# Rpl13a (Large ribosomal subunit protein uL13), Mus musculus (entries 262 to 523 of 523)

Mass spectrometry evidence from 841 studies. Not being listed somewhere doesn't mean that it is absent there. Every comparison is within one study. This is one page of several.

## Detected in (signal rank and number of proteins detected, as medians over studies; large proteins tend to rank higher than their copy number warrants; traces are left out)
• brown adipose tissue — rank 710 of 3800 (12 studies, middle half 550 to 970)
• liver sinusoidal endothelial cells — rank 930 of 6500 (1 study)
• tibialis anterior muscle — rank 570 of 2400 (2 studies, 440 to 700)
• Purkinje cells — rank 630 of 2600 (1 study)
• brain endothelial cells — rank 820 of 4300 (5 studies, 550 to 1300)
• cerebellum — rank 750 of 3600 (11 studies, middle half 390 to 1400)
• B cells — rank 860 of 4700 (2 studies, 770 to 960)
• diaphragm — rank 990 of 6100 (1 study)
• cortical neurons (Mus musculus with West Nile virus) — rank 880 of 4800 (1 study)
• gastrocnemius muscle — rank 710 of 3100 (6 studies, 490 to 1400)
• saliva — rank 680 of 2700 (1 study)
• primary hepatocytes — rank 920 of 4900 (2 studies, 250 to 1600)
• colon enterocytes — rank 510 of 1500 (1 study)
• prefrontal cortex — rank 950 of 5100 (3 studies, 540 to 970)
• triceps brachii muscle — rank 610 of 2000 (1 study)
• colon secretory progenitor cells — rank 460 of 1100 (1 study)
• cortical GFP-negative cells — rank 860 of 3900 (2 studies, 720 to 990)
• cortico-hippocampal neurons — rank 850 of 3800 (1 study)
• intestinal dendritic cells — rank 340 of 580 (1 study)
• late 2-cell embryo — rank 1000 of 5200 (2 studies, 900 to 1200)
• hepatocellular carcinoma tumor — rank 480 of 1100 (1 study)
• pulmonary artery smooth muscle cells — rank 690 of 2200 (1 study)
• motor cortex — rank 660 of 2100 (1 study)
• podocytes — rank 1100 of 5500 (2 studies, 410 to 1800)
• aorta — rank 920 of 3600 (5 studies, 480 to 1200)
• monocytic MDSCs — rank 670 of 1900 (1 study)
• pericytes — rank 1100 of 5000 (1 study)
• reprogrammed hepatocytes — rank 1000 of 3800 (1 study)
• suprachiasmatic nucleus — rank 630 of 1500 (1 study)
• hippocampal slice culture — rank 680 of 1800 (1 study)
• heart — rank 980 of 3600 (33 studies, middle half 660 to 1300)
• tendon — rank 590 of 1200 (2 studies, 92 to 1100)
• cortex — rank 960 of 3400 (2 studies, 630 to 1300)
• gonadal white adipose tissue — rank 540 of 1000 (1 study)
• lung fibroblasts — rank 1400 of 7100 (1 study)
• hippocampus — rank 1100 of 4300 (38 studies, middle half 900 to 1400)
• forebrain — rank 1200 of 4700 (2 studies, 1100 to 1300)
• brain — rank 1300 of 5000 (42 studies, middle half 990 to 1700)
• cerebral cortex — rank 1200 of 4500 (13 studies, middle half 830 to 1400)
• synovial fluid — rank 810 of 2000 (1 study)
• 4-cell embryo — rank 1100 of 3600 (2 studies)
• muscle — rank 870 of 2200 (2 studies, 580 to 1200)
• flexor digitorum brevis muscle — rank 770 of 1700 (1 study)
• metaphase II oocytes — rank 760 of 1600 (1 study)
• olfactory bulb — rank 1400 of 5200 (2 studies, 790 to 1900)
• epididymal white adipose tissue — rank 1400 of 4800 (5 studies, 200 to 3400)
• nucleus pulposus — rank 1300 of 4300 (1 study)
• hypothalamus — rank 1400 of 5000 (8 studies, middle half 1100 to 1600)
• mixed forebrain culture — rank 1200 of 3300 (1 study)
• quadriceps muscle — rank 1200 of 3100 (3 studies, 860 to 2000)
• calvaria — rank 1400 of 4600 (1 study)
• blood plasma — rank 1000 of 2400 (1 study)
• superior mesenteric artery — rank 1000 of 2400 (1 study)
• lung neutrophils — rank 1400 of 4000 (2 studies, 1100 to 1700)
• aortic arch — rank 980 of 1900 (2 studies, 790 to 1200)
• 2-cell embryo — rank 1100 of 2200 (1 study)
• sperm — rank 1500 of 4200 (3 studies, 1200 to 1600)
• oocytes and preimplantation embryos — rank 1200 of 2600 (1 study)
• subcutaneous adipose tissue — rank 1800 of 6200 (2 studies, 1500 to 2100)
• cerebrospinal fluid — rank 1100 of 2000 (2 studies, 900 to 1300)
• visceral adipose tissue — rank 1900 of 6300 (2 studies, 1600 to 2200)
• skin fibroblasts — rank 1800 of 5400 (1 study)
• liver endothelial cells — rank 1600 of 4100 (1 study)
• thalamus — rank 2400 of 8800 (1 study)
• TtT/GF cells — rank 1100 of 2000 (1 study)
• heart infarct border zone — rank 1400 of 2900 (1 study)
• 1-cell embryo — rank 1400 of 2500 (1 study)
• dorsal root ganglion macrophages — rank 1200 of 1900 (1 study)
• astrocytes — rank 2400 of 6800 (2 studies, 1900 to 2800)
• aortic root — rank 1400 of 2400 (1 study)
• cerebral microvessels — rank 1500 of 2300 (1 study)
• pelvis — rank 2400 of 6100 (1 study)
• nucleus accumbens — rank 1900 of 3600 (2 studies, 800 to 3000)
• muscle-tendon junction — rank 1900 of 3400 (1 study)
• medial prefrontal cortex — rank 1600 of 2400 (1 study)
• peripheral nerve — rank 1800 of 2900 (1 study)
• pancreatic ductal adenocarcinoma xenograft (Homo sapiens with Mus musculus) — rank 1900 of 2800 (1 study)
• forearm bone — rank 3000 of 6400 (1 study)
• femur — rank 3500 of 6200 (1 study)

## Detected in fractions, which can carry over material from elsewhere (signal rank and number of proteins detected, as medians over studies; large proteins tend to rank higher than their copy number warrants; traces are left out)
• embryonic tissues, ribosomes — rank 14 of 570 (1 study)
• leptotene/zygotene spermatocytes, chromatin — rank 28 of 1700 (1 study)
• frontal cortex, synaptosomes — rank 39 of 3000 (1 study)
• hepatic stellate cells, cytosol — rank 49 of 3100 (1 study)
• neocortex, 80S ribosomes — rank 45 of 2200 (1 study)
• pluripotent stem cells, chromatin — rank 73 of 5600 (1 study)
• hepatic stellate cells, membranes — rank 69 of 3900 (1 study)
• embryonic stem cells, ribosome-associated proteins — rank 31 of 730 (1 study)
• testis, 80S ribosomes — rank 43 of 1400 (1 study)
• neocortex, polysomes — rank 52 of 2000 (1 study)
• induced regulatory T cells, cell surface — rank 59 of 2400 (1 study)
• forebrain, ribosome-enriched fraction — rank 25 of 400 (1 study)
• stem cells, chromatin — rank 90 of 4300 (1 study)
• brain microvessels, microvascular fragments — rank 140 of 9100 (1 study)
• MC3T3-E1 cells, matrix vesicles — rank 62 of 1600 (1 study)
• B16-F10 cells, protein aggregates — rank 63 of 1400 (1 study)
• embryonic stem cells, ribosome pellet — rank 47 of 730 (1 study)
• C2C12 cells, cytoplasm — rank 150 of 6900 (1 study)
• macrophages, ribosomes — rank 69 of 1400 (1 study)
• small intestinal epithelial cells, cytosol — rank 150 of 4900 (1 study)
• thymus, ribosomes — rank 32 of 230 (1 study)
• mesothelial cells, membranes — rank 180 of 6000 (1 study)
• Engelbreth-Holm-Swarm sarcoma, extracellular matrix — rank 97 of 1600 (1 study)
• bone marrow, cytoplasm — rank 220 of 7300 (1 study)
• cerebral cortex, cytosol — rank 240 of 8200 (1 study)
• mesothelial cells, cytosol — rank 170 of 4200 (1 study)
• small intestinal epithelial cells, membranes — rank 220 of 6400 (1 study)
• T-cell blasts, exosomes — rank 160 of 3100 (1 study)
• splenic dendritic cells, intracellular compartment — rank 110 of 1500 (1 study)
• brain, extracellular vesicles — rank 140 of 2300 (2 studies, 100 to 180)
• embryonic stem cells, nucleus — rank 230 of 5400 (2 studies, 130 to 330)
• GT1-7 cells, light organelle pellet — rank 190 of 3500 (1 study)
• cancer-associated fibroblasts, culture medium — rank 190 of 3400 (1 study)
• hippocampus, cytosol — rank 300 of 7800 (1 study)
• embryonic stem cells, mitotic chromosomes — rank 200 of 3100 (1 study)
• pancreas, extracellular matrix-enriched fraction — rank 120 of 1200 (1 study)
• liver, post-nuclear supernatant — rank 230 of 3800 (1 study)
• brown adipocytes, mitochondria — rank 220 of 3200 (1 study)
• E0771 LM2 cells, plasma membrane — rank 230 of 3300 (1 study)
• kidney, ribosomes — rank 71 of 310 (1 study)
• brain, pericentric heterochromatin — rank 220 of 2800 (1 study)
• inferior colliculus, synaptosome-enriched P2 fraction — rank 280 of 4700 (1 study)
• liver, nucleus — rank 220 of 2800 (1 study)
• GT1-7 cells, mitochondria — rank 240 of 3400 (1 study)
• J774 macrophages, light membranes — rank 230 of 3100 (1 study)
• liver, ribosomes — rank 70 of 280 (1 study)
• brain, nucleus — rank 240 of 3100 (1 study)
• Neuro-2a cells, soluble fraction — rank 160 of 1300 (1 study)
• cytotoxic T cells, extracellular vesicles — rank 180 of 1500 (1 study)
• dermal microvascular endothelial cells, extracellular vesicles — rank 260 of 3300 (1 study)
• embryonic stem cells, cytosol — rank 260 of 3300 (1 study)
• pachytene/diplotene/diakinesis spermatocytes, chromatin — rank 210 of 2000 (1 study)
• C2C12 myotubes, culture medium — rank 160 of 1200 (1 study)
• placenta, extracellular vesicles — rank 170 of 1200 (1 study)
• liver, membranes — rank 290 of 3500 (1 study)
• T-cell blasts, T-cell immunological synaptosomes — rank 290 of 3300 (1 study)
• liver, cytoplasm — rank 430 of 6600 (1 study)
• RAW264.7 osteoclast-like cells, extracellular vesicles — rank 140 of 610 (1 study)
• RAW264.7 cells, extracellular vesicles — rank 170 of 930 (1 study)
• iKras PDAC cells, OOPS organic phase — rank 290 of 2600 (1 study)
• embryonic stem cells, chromatin — rank 340 of 3500 (4 studies, 52 to 520)
• tail tendon, high salt/SDS extract — rank 200 of 1100 (1 study)
• 4T1 cells, extracellular vesicles — rank 210 of 1100 (1 study)
• splenic dendritic cells, plasma membrane — rank 240 of 1400 (1 study)
• C2C12 cells, nucleus — rank 500 of 5800 (1 study)
• embryonic fibroblasts, membranes — rank 400 of 3700 (1 study)
• heart, decellularized extracellular matrix — rank 340 of 2600 (1 study)
• iKras PDAC cells, RNA-bound proteins (OOPS interface) — rank 310 of 2200 (1 study)
• pancreas, soluble fraction — rank 430 of 4000 (1 study)
• Neuro-2a cells, insoluble fraction — rank 200 of 800 (1 study)
• brain, RNA-bound proteins (XRNAX) — rank 180 of 670 (1 study)
• embryonic stem cells, acid-extracted histones — rank 250 of 1200 (1 study)
• liver, mitochondria — rank 340 of 2200 (5 studies, 170 to 460)
• SCLC cells, extracellular vesicles — rank 350 of 2300 (1 study)
• adipocytes, extracellular vesicles — rank 310 of 1800 (1 study)
• liver, pericentric heterochromatin — rank 350 of 2100 (1 study)
• hippocampus, synaptosomes — rank 480 of 3900 (4 studies, 400 to 990)
• tail tendon, soluble fraction — rank 390 of 2600 (1 study)
• heart left ventricle, soluble fraction — rank 480 of 3800 (1 study)
• cytotoxic T cells, culture medium — rank 250 of 1000 (1 study)
• bone marrow, membranes — rank 740 of 8500 (1 study)
• hippocampus, autophagic vesicles — rank 350 of 1800 (1 study)
• primary hepatocytes, culture medium — rank 480 of 2900 (1 study)
• intestinal organoids, mitochondria — rank 460 of 2700 (1 study)
• cerebral cortex, synaptosomes — rank 750 of 6400 (2 studies, 580 to 920)
• cortical neurons, membranes — rank 420 of 1900 (1 study)
• cortical neuron soma, soma — rank 750 of 5800 (1 study)
• spinal cord, insoluble fraction — rank 620 of 3800 (1 study)
• brown adipose tissue, mitochondria — rank 680 of 4300 (1 study)
• brain, synaptic vesicles — rank 590 of 3100 (1 study)
• hippocampus, P2 membrane fraction — rank 570 of 2900 (1 study)
• retina, membranes — rank 710 of 4200 (1 study)
• heart, mitochondria — rank 550 of 2400 (2 studies, 440 to 660)
• embryonic stem cells, nuclear extract — rank 700 of 3800 (1 study)
• skeletal muscle, insoluble fraction — rank 480 of 1800 (1 study)
• RAW264.7 cells, phagosomes — rank 670 of 2800 (1 study)
• heart, membranes — rank 810 of 3800 (2 studies, 350 to 1300)
• epiblast stem cells, chromatin — rank 840 of 4000 (1 study)
• brain endothelial cells, extracellular vesicles — rank 1000 of 4900 (1 study)
• bone marrow neutrophils, neutrophil extracellular traps — rank 980 of 4600 (1 study)
• gonadal white adipocytes, culture medium — rank 1200 of 6900 (1 study)
• liver, nuclear extract — rank 1300 of 6500 (1 study)
• primary myoblasts, cytoplasm — rank 1000 of 3800 (1 study)
• bone marrow neutrophils, neutrophil extracellular traps (Mus musculus with SFTS virus) — rank 1200 of 4200 (1 study)
• early differentiated embryonic stem cells, chromatin — rank 1200 of 4200 (1 study)
• cerebral cortex, synaptoneurosomes — rank 2500 of 8600 (1 study)

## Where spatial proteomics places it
• ribosome — tibialis anterior muscle
• 60s ribosomal subunit — E14TG2a cells
• 60S ribosome — E14TG2a cells

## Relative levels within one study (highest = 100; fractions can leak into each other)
• blastocyst 100, morula 42, germinal vesicle oocytes 9, metaphase II oocytes 8, down to 8-cell embryo 4
• liver 100, kidney 44, brain 21
• thymus 100, spleen 81, lung 30, kidney 14
• blastocyst 100, morula 55, 8-cell embryo 36, MII oocytes 23, down to late 2-cell embryo 15
• liver 100, kidney 48, brain 30
• bone marrow 100, spleen 90, stomach 78, liver 76, down to brain 19
• paw skin 100, dorsal root ganglion 89, dorsal spinal cord 29, sciatic nerve 29
• fractions of neural stem cells: cytosol 100, whole 56, nucleus 25
• fractions of 4T1 cells: 2800 g pellet 100, small extracellular vesicles 80, large extracellular vesicles 62, blebbisomes 16, down to motile vesicles 2

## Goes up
• 8-cell embryo vs 4-cell embryo, in mouse oocytes and preimplantation embryos: 2.3x (n=3)
• high-fat diet vs regular chow diet, 3 months, in aorta of Ldlr-deficient mice: 1.5x (n=4)
• LPS + IL-4 stimulation vs naive, in primary B cells from mouse lymph nodes, activated in culture: 3.9x (n=3)
• activated vs naive, in primary B cells from mouse lymph nodes: 6.9x (n=3)
• LPS and IL-4 (24 h) vs naive, in CD19+ B cells sorted from lymph nodes of adult C57BL/6 mice: 3.9x (n=3)
• anti-CD40 (40 h) vs naive, in B cells purified from lymph nodes of adult C57BL/6 mice: 2.7x (n=3)
• anti-CD40 + IL-4 (40 h) vs naive, in B cells purified from lymph nodes of adult C57BL/6 mice: 3.7x (n=3)
• anti-IgM (40 h) vs naive, in B cells purified from lymph nodes of adult C57BL/6 mice: 5.9x (n=3)
• anti-IgM + anti-CD40 (40 h) vs naive, in B cells purified from lymph nodes of adult C57BL/6 mice: 5.5x (n=3); this study has 2 more such comparisons
• blastocyst vs full-grown oocyte, in blastocysts from C57BL/6J female x PWK/PhJ male mice, cultured in vitro from 8-cell embryos vs full-grown oocytes of C57BL/6J female mice: 4.7x (n=2)
• mTOR inhibitor (2 days) vs normal E4.5, in single pre-implantation mouse embryos: 1.9x (n=5)
• PGN4.9 nanoadjuvant vs no nanoadjuvant, in IL-4-polarised macrophages, in bone marrow-derived macrophages from C57BL/6 mice differentiated in culture with M-CSF: 3.7x (n=3)
• DSS colitis day 80 vs healthy, in decellularized extracellular matrix of colon from mice: 2x (n=5)
• RAPIDASH eluate vs sucrose cushion pellet, in ribosome-associated proteins enriched by RAPIDASH from mouse E14 embryonic stem cells vs ribosome-containing sucrose cushion pellet from mouse E14 embryonic stem cells: 1.6x (n=3)
• epiblast-like cells (48 h differentiation) vs naive embryonic stem cells, both wild type, in epiblast-like cells differentiated for 48 h from mouse J1 embryonic stem cells vs naive mouse J1 embryonic stem cells cultured in 2i/LIF: 1.6x (n=3)
• medium from Atg7 knockout adipocytes vs medium from wild type adipocytes, both on high-fat diet, in medium conditioned for 24 h by gonadal white adipose tissue adipocytes from high-fat-diet-fed mice: 2x (n=4)
• IgE, IL-4 and IL-33 vs untreated, in cultured primary mouse mast cells: 1.7x (n=4)
• APP NL-G-F knock-in vs wild type, 12 months old, in CD11b-positive microglia isolated from cerebrum of mice: 2.6x (n=3)
• 4F mini-oocytes (day 21) vs in vivo fully grown oocytes, in oocyte-like cells (mini-oocytes) induced in culture from mouse embryonic stem cells vs fully grown oocytes collected from ovaries of mice: 1.5x (n=3)
• 24 h activation with anti-CD3/CD28 vs resting, young mice, in naive CD4+ T cells purified from spleens of mice: 1.7x (n=3)
• cycloheximide vs control, in mouse NIH/3T3 fibroblasts: 1.9x (n=4)
• cerulein-induced acute pancreatitis vs sham, in pancreas of mice: 1.5x (n=6)
• DMXAA (4 h) vs DMSO, in serum-free conditioned medium of mouse RAW264.7 macrophage cells: 1.9x (n=3)
• activated (CD11a-positive) vs control (CD11a-negative) CD4+ T cells, in P2rx7 knockout mice, in flow-sorted splenic CD4+ T cells from Plasmodium chabaudi-infected mice at day 6 of infection: 1.6x (n=3)
• R6/2 vs non-carrier, both with astrocyte-targeted ZFP, in striatum of mice: 1.6x (n=3)
• high-fat diet in low responders vs control diet, in visceral white adipose tissue of adult male C57BL/6 mice: 1.8x (n=6)

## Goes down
• obese vs lean mice, ultracentrifugation-isolated AdEVs, in adipocyte-derived extracellular vesicles from epididymal white adipose tissue of male C57BL/6J mice, isolated by ultracentrifugation: 1.8x (n=4)
• M1 polarisation vs M0, wild-type macrophages, in conditioned medium (secretome) of cultured wild-type mouse bone marrow-derived macrophages: 1.7x (n=4)
• M1 polarisation vs M0, c-Rel knockout macrophages, in conditioned medium (secretome) of cultured c-Rel knockout mouse bone marrow-derived macrophages: 1.8x (n=4)
• 4 weeks vs 1 week of age, in brain of C57BL/6J mice: 1.8x (n=9)
• ZNG1 mutant vs wild type, both with Beng50, in cultured mouse cells with mutant ZNG1 vs cultured mouse cells with wild-type ZNG1: 1.7x (n=4)
• 2i + LIF medium vs serum + LIF medium, in chromatin purified by SPACE from 46C mouse embryonic stem cells: 1.7x (n=2)
• 48 h vs 0 h, in mouse embryonic stem cell-derived gastruloids: 1.7x (n=3)
• day 4 neutrophils vs day 0 progenitors, control cells, in neutrophils differentiated from mouse Hoxb8 cells for 4 days vs mouse Hoxb8 cell-derived progenitors, before differentiation: 3.3x (n=3)
• postnatal day 30 vs postnatal day 1, wild type, in whole lenses of postnatal day 30 C57BL/6J mice vs whole lenses of postnatal day 1 C57BL/6J mice: 1.3x (n=3)
• hepatocyte-specific Atg7 knockout vs control, in cytoplasmic fraction of livers from 3-month-old C57BL/6 mice: 1.5x
• high-fat diet vs normal chow diet, in liver of mice: 1.6x (n=8)
• day 21 vs day 7 of osteogenic differentiation, in matrix vesicles isolated from extracellular matrix of MC3T3-E1 mouse osteoblast cultures: 3.7x (n=3)
• tirapazamine-resistant subline (kept in 5 µM tirapazamine) vs parental line, in mouse MH22a hepatoma cells: 1.3x (n=3)
• E15.5 vs E14, in neocortex lysate of CD-1 mice: 1.8x (n=3)
• beta-cell Atg7 knockout vs littermate control, in islets of Langerhans from young adult mice: 1.4x (n=3)
• 14-week-old vs 4-week-old females, in sciatic nerve of C57BL/6J mice: 1.5x (n=3)
• C26 cancer cachexia vs saline-injected control, in myofibrillar fraction of gastrocnemius muscle of male CD2F1 mice: 1.6x (n=6)
• old vs young, in back skin of mice: 1.5x (n=4)

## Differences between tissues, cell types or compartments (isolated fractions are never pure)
• MoVes vs small EVs, in extracellular vesicles from mouse 4T1 breast cancer cells: 33x lower (n=3)
• MoVes vs large EVs, in extracellular vesicles from mouse 4T1 breast cancer cells: 33x lower (n=3)
• brain capillary fraction vs whole brain lysate, in Mus musculus: 1.8x higher (n=4)
• isolated brain endothelial cells vs full brain tissue, in Mus musculus: 1.8x higher (n=4)
• GFP-positive interneurons vs GFP-negative cells, both from sham mice, in Mus musculus: 2.2x higher (n=6)
• dorsal spinal cord vs dorsal root ganglia, in Mus musculus: 3x lower (n=6)
• kidney vs brain, in Mus musculus: 2.1x higher (n=2)
• kidney vs brain, in Mus musculus: 1.6x higher (n=2)
• kidney vs liver, ZT4, in Mus musculus nuclear extract: 2x lower (n=3)
• kidney vs liver, ZT7, in Mus musculus nuclear extract: 3.7x lower (n=3)
• liver vs kidney, in Mus musculus: 1.6x higher (n=4)
• liver vs brain, in Mus musculus: 4.9x higher (n=2)
• liver vs brain, in Mus musculus: 3.3x higher (n=2)
• lung vs kidney, in Mus musculus: 1.8x higher (n=3)
• lung vs liver, ZT7, in Mus musculus nuclear extract: 5.7x lower (n=3)
• nucleus vs whole cell input, in mouse neural stem cells: 2.1x lower (n=4)
• nucleus vs cytosol, in mouse neural stem cells: 3.9x lower (n=4)
• outer nuclear layer vs photoreceptor segments, in control mice, in Mus musculus: 1.8x lower (n=6)
• exosomes vs parental cell lysate, in Mus musculus T-cell blasts: 2.7x higher (n=3)
• TIS vs parental cell lysate, in Mus musculus T-cell blasts: 2.7x higher (n=3)
• tendon vs central muscle, in soleus muscle of mice, dissected into parts: 2.4x lower (n=4)